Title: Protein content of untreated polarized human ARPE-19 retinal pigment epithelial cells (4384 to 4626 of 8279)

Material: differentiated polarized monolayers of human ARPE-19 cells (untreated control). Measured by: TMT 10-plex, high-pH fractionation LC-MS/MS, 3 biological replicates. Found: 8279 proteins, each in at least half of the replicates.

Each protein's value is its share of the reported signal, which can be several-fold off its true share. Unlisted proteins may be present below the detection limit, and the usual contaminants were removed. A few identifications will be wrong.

Symbol	Protein id	Protein	Amount (ppm)
FARP2	O94887	FERM, ARHGEF and pleckstrin domain-containing protein 2	35
DCTN5	Q9BTE1	Dynactin subunit 5	35
COL6A1	P12109	Collagen alpha-1(VI) chain	35
ISOC1	Q96CN7	Isochorismatase domain-containing protein 1	35
MYORG	Q6NSJ0	Myogenesis-regulating glycosidase	35
POP4	O95707	Ribonuclease P protein subunit p29	35
PNISR	Q8TF01	Arginine/serine-rich protein PNISR	35
PIH1D1	Q9NWS0	PIH1 domain-containing protein 1	35
QPCTL	Q9NXS2	Glutaminyl-peptide cyclotransferase-like protein	35
PYCR3	Q53H96	Pyrroline-5-carboxylate reductase 3	35
GNA12	Q03113	Guanine nucleotide-binding protein subunit alpha-12	35
BCAS3	Q9H6U6	BCAS3 microtubule associated cell migration factor	35
CST3	P01034	Cystatin-C	35
RBMS2	Q15434	RNA-binding motif, single-stranded-interacting protein 2	35
NAPRT	Q6XQN6	Nicotinate phosphoribosyltransferase	35
MGAT2	Q10469	Alpha-1,6-mannosyl-glycoprotein 2-beta-N-acetylglucosaminyltransferase	35
N4BP1	O75113	NEDD4-binding protein 1	35
TIGAR	Q9NQ88	Fructose-2,6-bisphosphatase TIGAR	35
TMEM126A	Q9H061	Transmembrane protein 126A	35
TDRKH	F6TB26	Tudor and KH domain-containing protein	35
ACADS	P16219	Short-chain specific acyl-CoA dehydrogenase, mitochondrial	35
UBE2G2	P60604	Ubiquitin-conjugating enzyme E2 G2	35
VKORC1	Q9BQB6	Vitamin K epoxide reductase complex subunit 1	35
PPP1R16A	Q96I34	Protein phosphatase 1 regulatory subunit 16A	35
VPS26C	O14972	Vacuolar protein sorting-associated protein 26C	35
KNOP1	Q1ED39	Lysine-rich nucleolar protein 1	35
SPRYD7	Q5W111	SPRY domain-containing protein 7	35
SLC20A2	Q08357	Sodium-dependent phosphate transporter 2	35
ERF	P50548	ETS domain-containing transcription factor ERF	35
IRGQ	Q8WZA9	Immunity-related GTPase family Q protein	35
COMMD9	Q9P000	COMM domain-containing protein 9	35
METTL13	Q8N6R0	eEF1A lysine and N-terminal methyltransferase	35
WASHC3	Q9Y3C0	WASH complex subunit 3	35
GGA1	Q9UJY5	ADP-ribosylation factor-binding protein GGA1	35
CCNH	P51946	Cyclin-H	35
FAM210A	Q96ND0	Protein FAM210A	34
PRPF38A	Q8NAV1	Pre-mRNA-splicing factor 38A	34
ASCC1	Q8N9N2	Activating signal cointegrator 1 complex subunit 1	34
ADA	P00813	Adenosine deaminase	34
FOXK2	Q01167	Forkhead box protein K2	34
HPS6	Q86YV9	BLOC-2 complex member HPS6	34
SPAG1	Q07617	Sperm-associated antigen 1	34
ACOT8	O14734	Acyl-coenzyme A thioesterase 8	34
AP4E1	Q9UPM8	AP-4 complex subunit epsilon-1	34
MMAA	Q495G5	MMAA protein	34
PEX5	B4E0T2	Peroxisomal targeting signal 1 receptor	34
CEP97	Q8IW35	Centrosomal protein of 97 kDa	34
C12orf57	Q99622	Protein C10	34
CPNE8	Q86YQ8	Copine-8	34
ARL15	A0A087WUW9	ADP-ribosylation factor-like protein 15	34
ASF1A	Q9Y294	Histone chaperone ASF1A	34
TRAPPC10	P48553	Trafficking protein particle complex subunit 10	34
CDK2	G3V5T9	Cyclin-dependent kinase 2	34
HDAC3	O15379	Histone deacetylase 3	34
ZCCHC17	A0A087WXF8	Nucleolar protein of 40 kDa	34
DDX52	Q9Y2R4	Probable ATP-dependent RNA helicase DDX52	34
PLPP4	Q5VZY2	Phospholipid phosphatase 4	34
HEBP2	Q9Y5Z4	Heme-binding protein 2	34
DHX32	Q7L7V1	Putative pre-mRNA-splicing factor ATP-dependent RNA helicase DHX32	34
CFAP97	Q9P2B7	Cilia- and flagella-associated protein 97	34
ACYP1	G3V2U7	Acylphosphatase	34
RER1	Q9P0H9	Protein RER1	34
MLLT1	Q03111	Protein ENL	34
CIT	O14578	Citron Rho-interacting kinase	34
MT-ATP6	P00846	ATP synthase F(0) complex subunit a	34
PRC1	O43663	Protein regulator of cytokinesis 1	34
BAZ1A	Q9NRL2	Bromodomain adjacent to zinc finger domain protein 1A	34
SDCBP	G5EA09	Syndecan binding protein (Syntenin), isoform CRA_a	34
ZFC3H1	O60293	Zinc finger C3H1 domain-containing protein	34
PLPP1	O14494	Phospholipid phosphatase 1	34
RANBP6	O60518	Ran-binding protein 6	34
RSBN1L	Q6PCB5	Lysine-specific demethylase RSBN1L	34
EXOG	Q9Y2C4	Nuclease EXOG, mitochondrial	34
VIPAS39	G3V4K3	Spermatogenesis-defective protein 39 homolog	34
NGDN	Q8NEJ9	Neuroguidin	34
GCSH	P23434	Glycine cleavage system H protein, mitochondrial	34
YARS2	Q9Y2Z4	Tyrosine--tRNA ligase, mitochondrial	34
COMMD7	Q86VX2	COMM domain-containing protein 7	34
PPM1F	P49593	Protein phosphatase 1F	34
SPG21	Q9NZD8	Maspardin	34
MRPL28	Q13084	Large ribosomal subunit protein bL28m	34
HMG20B	Q9P0W2	SWI/SNF-related matrix-associated actin-dependent regulator of chromatin subfamily E member 1-related	34
SLC17A5	Q9NRA2	Sialin	34
PHYH	O14832	Phytanoyl-CoA dioxygenase, peroxisomal	34
NUDT16L1	Q9BRJ7	Tudor-interacting repair regulator protein	34
SETD2	Q9BYW2	Histone-lysine N-methyltransferase SETD2	34
GSTZ1	G3V4T6	Maleylacetoacetate isomerase	34
TENT4B	Q8NDF8	Terminal nucleotidyltransferase 4B	34
MED25	Q71SY5	Mediator of RNA polymerase II transcription subunit 25	33
ENOPH1	Q9UHY7	Enolase-phosphatase E1	33
TGFB1	P01137	Transforming growth factor beta-1 proprotein	33
COMMD2	Q86X83	COMM domain-containing protein 2	33
SBNO1	A3KN83	Protein strawberry notch homolog 1	33
RACGAP1	Q9H0H5	Rac GTPase-activating protein 1	33
ARMH3	Q5T2E6	Armadillo-like helical domain-containing protein 3	33
GOSR1	A0A087WYX5	Golgi SNAP receptor complex member 1	33
MED8	Q96G25	Mediator of RNA polymerase II transcription subunit 8	33
RAMAC	Q9BTL3	RNA guanine-N7 methyltransferase activating subunit	33
INTS11	Q5TA45	Integrator complex subunit 11	33
LDLRAP1	Q5SW96	Low density lipoprotein receptor adapter protein 1	33
TOM1L1	O75674	TOM1-like protein 1	33
RARRES2	Q99969	Retinoic acid receptor responder protein 2	33
WDR45B	Q5MNZ6	WD repeat domain phosphoinositide-interacting protein 3	33
GLB1L2	Q8IW92	Beta-galactosidase-1-like protein 2	33
RSRC1	Q96IZ7	Serine/Arginine-related protein 53	33
ARNT	P27540	Aryl hydrocarbon receptor nuclear translocator	33
FAM195B	I3L4Q0	HCG1818442, isoform CRA_a	33
KAT2B	Q92831	Histone acetyltransferase KAT2B	33
APTX	Q7Z2E3	Aprataxin	33
ORC4	O43929	Origin recognition complex subunit 4	33
HRAS	P01112	GTPase HRas	33
AASDHPPT	Q9NRN7	L-aminoadipate-semialdehyde dehydrogenase-phosphopantetheinyl transferase	33
CCDC12	J3KR35	Coiled-coil domain containing 12, isoform CRA_a	33
MOCS3	O95396	Adenylyltransferase and sulfurtransferase MOCS3	33
USP32	Q8NFA0	Ubiquitin carboxyl-terminal hydrolase 32	33
PTPN6	P29350	Tyrosine-protein phosphatase non-receptor type 6	33
PRMT3	O60678	Protein arginine N-methyltransferase 3	33
PDPK1	O15530	3-phosphoinositide-dependent protein kinase 1	33
MCAT	Q8IVS2	Malonyl-CoA-acyl carrier protein transacylase, mitochondrial	33
NAGPA	Q9UK23	N-acetylglucosamine-1-phosphodiester alpha-N-acetylglucosaminidase	33
SLC1A5	Q15758	Neutral amino acid transporter B(0)	33
AHCYL2	Q96HN2	Adenosylhomocysteinase 3	33
MAPKAP1	Q9BPZ7	Target of rapamycin complex 2 subunit MAPKAP1	33
ATPAF1	I3L448	ATP synthase mitochondrial F1 complex assembly factor 1	33
TBCK	Q8TEA7	TBC domain-containing protein kinase-like protein	33
MSRA	Q9UJ68	Mitochondrial peptide methionine sulfoxide reductase	33
GFM2	Q969S9	Ribosome-releasing factor 2, mitochondrial	33
CEP41	Q9BYV8	Centrosomal protein of 41 kDa	33
ITPRIP	Q8IWB1	Inositol 1,4,5-trisphosphate receptor-interacting protein	33
ALS2	Q96Q42	Alsin	33
NPTXR	O95502	Neuronal pentraxin receptor	33
UBASH3B	Q8TF42	Ubiquitin-associated and SH3 domain-containing protein B	33
GORAB	Q5T7V8	RAB6-interacting golgin	33
MYD88	H0Y4G9	Myeloid differentiation primary response protein MyD88	33
HAUS6	Q7Z4H7	HAUS augmin-like complex subunit 6	33
VTI1A	Q96AJ9	Vesicle transport through interaction with t-SNAREs homolog 1A	33
OTX2	P32243	Homeobox protein OTX2	33
UCK2	Q9BZX2	Uridine-cytidine kinase 2	33
PUM2	Q8TB72	Pumilio homolog 2	33
TACO1	Q9BSH4	Translational activator of cytochrome c oxidase 1	33
POM121C	A8CG34	Nuclear envelope pore membrane protein POM 121C	33
JMJD1C	Q15652	Probable JmjC domain-containing histone demethylation protein 2C	33
TXNDC17	Q9BRA2	Thioredoxin domain-containing protein 17	33
TMEM9B	Q9NQ34	Transmembrane protein 9B	33
HTRA2	O43464	Serine protease HTRA2, mitochondrial	33
RWDD1	Q9H446	RWD domain-containing protein 1	33
RTN3	O95197	Reticulon-3	33
RPP38	P78345	Ribonuclease P protein subunit p38	33
ROR1	Q01973	Inactive tyrosine-protein kinase transmembrane receptor ROR1	33
NOP9	Q86U38	Nucleolar protein 9	33
MRPL30	Q8TCC3	Large ribosomal subunit protein uL30m	33
MBD1	Q9UIS9	Methyl-CpG-binding domain protein 1	32
TRAPPC2L	H3BP13	Trafficking protein particle complex subunit 2-like protein	32
PTGR2	Q8N8N7	Prostaglandin reductase 2	32
SAP130	Q9H0E3	Histone deacetylase complex subunit SAP130	32
MARCKS	P29966	Myristoylated alanine-rich C-kinase substrate	32
PPIL2	Q13356	RING-type E3 ubiquitin-protein ligase PPIL2	32
H3-3A	P84243	Histone H3.3	32
CIAO2B	Q9Y3D0	Cytosolic iron-sulfur assembly component 2B	32
ZDHHC20	Q5W0Z9	Palmitoyltransferase ZDHHC20	32
RAF1	P04049	RAF proto-oncogene serine/threonine-protein kinase	32
DHX40	Q8IX18	Probable ATP-dependent RNA helicase DHX40	32
CAMK4	Q16566	Calcium/calmodulin-dependent protein kinase type IV	32
CIAO1	O76071	Probable cytosolic iron-sulfur protein assembly protein CIAO1	32
EIF4ENIF1	Q9NRA8	Eukaryotic translation initiation factor 4E transporter	32
KIAA2013	Q8IYS2	Uncharacterized protein KIAA2013	32
SARS2	M0QWZ7	Serine--tRNA ligase, mitochondrial	32
TRAPPC13	A5PLN9	Trafficking protein particle complex subunit 13	32
NDUFAB1	O14561	Acyl carrier protein, mitochondrial	32
NDUFB3	O43676	NADH dehydrogenase [ubiquinone] 1 beta subcomplex subunit 3	32
IMP3	Q9NV31	U3 small nucleolar ribonucleoprotein protein IMP3	32
DR1	Q01658	Protein Dr1	32
TPBG	Q13641	Trophoblast glycoprotein	32
BET1L	B8ZZS0	BET1-like protein	32
XPO6	Q96QU8	Exportin-6	32
RFX2	P48378	DNA-binding protein RFX2	32
UBQLN2	Q9UHD9	Ubiquilin-2	32
NDUFB4	O95168	NADH dehydrogenase [ubiquinone] 1 beta subcomplex subunit 4	32
BCKDHB	P21953	2-oxoisovalerate dehydrogenase subunit beta, mitochondrial	32
SRP19	P09132	Signal recognition particle 19 kDa protein	32
IFT27	Q9BW83	Intraflagellar transport protein 27 homolog	32
KRAS	P01116	GTPase KRas	32
REEP3	Q6NUK4	Receptor expression-enhancing protein 3	32
MTHFS	P49914	5-formyltetrahydrofolate cyclo-ligase	32
SNRNP27	Q8WVK2	U4/U6.U5 small nuclear ribonucleoprotein 27 kDa protein	32
MSMO1	Q15800	Methylsterol monooxygenase 1	32
EMC4	Q5J8M3	ER membrane protein complex subunit 4	32
PRR12	Q9ULL5	Proline-rich protein 12	32
PXK	Q7Z7A4	PX domain-containing protein kinase-like protein	32
SEZ6L2	A0A087WYL5	Seizure 6-like protein 2	32
TAF4	O00268	Transcription initiation factor TFIID subunit 4	32
PRDM16	Q9HAZ2	Histone-lysine N-methyltransferase PRDM16	32
CD200	P41217	OX-2 membrane glycoprotein	32
NEMP1	O14524	Nuclear envelope integral membrane protein 1	32
CDS2	O95674	Phosphatidate cytidylyltransferase 2	32
RNF2	Q99496	E3 ubiquitin-protein ligase RING2	32
MTCL2	O94964	Microtubule cross-linking factor 2	32
MEF2D	Q14814	Myocyte-specific enhancer factor 2D	32
MTRES1	Q9P0P8	Mitochondrial transcription rescue factor 1	32
TRAF2	Q12933	TNF receptor-associated factor 2	32
PRORP	O15091	Mitochondrial ribonuclease P catalytic subunit	32
BRAP	Q7Z569	BRCA1-associated protein	32
SH3BP5L	Q7L8J4	SH3 domain-binding protein 5-like	32
YIPF4	Q9BSR8	Protein YIPF4	32
PPP3CC	P48454	Serine/threonine-protein phosphatase 2B catalytic subunit gamma isoform	32
BAD	Q92934	Bcl2-associated agonist of cell death	32
C3orf38	Q5JPI3	Uncharacterized protein C3orf38	32
SZRD1	Q7Z422	SUZ RNA-binding domain-containing	32
PBK	Q96KB5	Lymphokine-activated killer T-cell-originated protein kinase	32
KIAA1524	A0A087X211	Protein CIP2A	32
FAM76B	Q5HYJ3	Protein FAM76B	32
TAF7	Q15545	Transcription initiation factor TFIID subunit 7	32
MAP1LC3B2	A6NCE7	Microtubule-associated protein 1 light chain 3 beta 2	32
CASKIN2	Q8WXE0	Caskin-2	32
TAF5	Q15542	Transcription initiation factor TFIID subunit 5	32
SLC25A29	Q8N8R3	Mitochondrial basic amino acids transporter	32
BLTP2	Q14667	Bridge-like lipid transfer protein family member 2	32
RASSF8	Q8NHQ8	Ras association domain-containing protein 8	32
TMCO1	Q9UM00	Calcium load-activated calcium channel	32
SMARCAL1	Q9NZC9	SWI/SNF-related matrix-associated actin-dependent regulator of chromatin subfamily A-like protein 1	32
GGT7	Q9UJ14	Glutathione hydrolase 7	32
AMOTL1	Q8IY63	Angiomotin-like protein 1	32
MED15	Q96RN5	Mediator of RNA polymerase II transcription subunit 15	31
RNF114	Q9Y508	E3 ubiquitin-protein ligase RNF114	31
TRADD	Q15628	Tumor necrosis factor receptor type 1-associated DEATH domain protein	31
RMC1	Q96DM3	Regulator of MON1-CCZ1 complex	31
NUDT19	A8MXV4	Acyl-coenzyme A diphosphatase NUDT19	31
ZFP91	Q96JP5	E3 ubiquitin-protein ligase ZFP91	31
BDH1	Q02338	D-beta-hydroxybutyrate dehydrogenase, mitochondrial	31
NUDT12	Q9BQG2	NAD-capped RNA hydrolase NUDT12	31
PPP2R1B	P30154	Serine/threonine-protein phosphatase 2A 65 kDa regulatory subunit A beta isoform	31
DDX49	Q9Y6V7	Probable ATP-dependent RNA helicase DDX49	31
SCRN3	Q0VDG4	Secernin-3	31
FHIT	P49789	Bis(5'-adenosyl)-triphosphatase	31
PIP5K1C	O60331	Phosphatidylinositol 4-phosphate 5-kinase type-1 gamma	31
SMAD3	P84022	Mothers against decapentaplegic homolog 3	31
CCDC137	I3L0U5	Coiled-coil domain-containing protein 137	31
KEAP1	Q14145	Kelch-like ECH-associated protein 1	31
RSRC2	Q7L4I2	Arginine/serine-rich coiled-coil protein 2	31
TAOK2	Q9UL54	Serine/threonine-protein kinase TAO2	31
TARS2	Q9BW92	Threonine--tRNA ligase, mitochondrial	31
ZFP36L1	Q07352	mRNA decay activator protein ZFP36L1	31
ATR	Q13535	Serine/threonine-protein kinase ATR	31